# LOC725552 DNA-directed RNA polymerase subunit, Apis mellifera

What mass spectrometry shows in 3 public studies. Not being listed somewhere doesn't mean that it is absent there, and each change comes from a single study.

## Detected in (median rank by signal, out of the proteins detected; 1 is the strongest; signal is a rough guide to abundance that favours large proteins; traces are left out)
• venom: #190 of 450 (1 study)
• whole body: #610 of 1700 (1 study)
• sperm: #1500 of 3400 (1 study)